**Sucrose 6-phosphate**

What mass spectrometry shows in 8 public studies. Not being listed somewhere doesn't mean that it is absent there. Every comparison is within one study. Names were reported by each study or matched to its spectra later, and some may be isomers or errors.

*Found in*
* cultured cells (Synechococcus elongatus): 4 studies
* fruit (Eriobotrya japonica): 1 study
* embryo (Hordeum vulgare): 1 study
* fruit (Prunus armeniaca): 1 study
* cultured cells (microbial community): 1 study

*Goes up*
* Synechococcus elongatus PCC 11802 cells grown in shake flasks; 1% CO2 vs ambient CO2: 19-fold (n=3)
* co-culture of Lentilactobacillus kefiri and Lactobacillus kefiranofaciens cells grown in MRS medium; 37 °C vs 30 °C growth temperature: 3-fold (n=10)

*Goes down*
* Synechococcus elongatus PCC 11801 cells grown at 1% CO2; OgdA/SsaD succinate-producing strain vs wild type: 2-fold (n=3)
* Synechococcus elongatus PCC 11801 cells grown at 1% CO2; OgdA/SsaD/PEPC succinate-producing strain vs wild type: 1.7-fold (n=3)